GlcCer 42:1;O2

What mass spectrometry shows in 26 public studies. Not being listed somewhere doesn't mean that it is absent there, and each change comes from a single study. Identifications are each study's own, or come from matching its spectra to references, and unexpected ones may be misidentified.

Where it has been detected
• blood plasma (Homo sapiens); 4 studies
• blood serum (Homo sapiens); 2 studies
• peritoneal macrophages (Mus musculus); 2 studies
• bone marrow-derived macrophages (Mus musculus); 2 studies
• basal ganglia (Mus musculus); 2 studies
• cerebellum (Mus musculus); 2 studies
• cerebral cortex (Mus musculus); 2 studies
• hippocampus (Mus musculus); 2 studies
• hypothalamus (Mus musculus); 2 studies
• medulla (Mus musculus); 2 studies
• midbrain (Mus musculus); 2 studies
• olfactory bulb (Mus musculus); 2 studies
• pons (Mus musculus); 2 studies
• thalamus (Mus musculus); 2 studies
• follicular fluid (Bos taurus); 1 study
• duodenum (Canis lupus familiaris); 1 study
• ileum (Canis lupus familiaris); 1 study
• colon (Canis lupus familiaris); 1 study
• rectum (Canis lupus familiaris); 1 study
• MDA-MB-468 cells (Homo sapiens); 1 study
• SKOV3IP1 cells (Homo sapiens); 1 study
• urine (Homo sapiens); 1 study
• kidney (Homo sapiens); 1 study
• K562 cells (Homo sapiens); 1 study
• jejunum lumen (Homo sapiens); 1 study
• liver (Homo sapiens); 1 study
• intestinal lumen (Homo sapiens); 1 study
• stool (Homo sapiens); 1 study
• gastric antrum (Mus musculus); 1 study
• gastric corpus (Mus musculus); 1 study
• lung airways (Mus musculus); 1 study
• blood serum (Mus musculus); 1 study
• blood serum (Mus musculus with Toxoplasma gondii); 1 study
• heart (Mus musculus); 1 study
• blood plasma (Rattus norvegicus); 1 study

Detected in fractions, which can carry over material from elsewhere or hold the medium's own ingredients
• culture medium (Cricetulus griseus); 1 study
• blood plasma, HDL (Homo sapiens); 1 study
• gastric antrum, isolated glands (Mus musculus); 1 study
• gastric corpus, isolated glands (Mus musculus); 1 study

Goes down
• blood plasma of rats fed a high-fat diet vs blood plasma of rats fed a low-fat control diet; high-fat diet vs low-fat control diet, after meal: 1.8x (n=10)

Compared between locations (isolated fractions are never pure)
• Mus musculus; bone marrow-derived macrophages vs resident peritoneal macrophages: 1.9x higher (n=6)
• Mus musculus; bone marrow-derived macrophages vs resident peritoneal macrophages: 2.2x higher (n=6)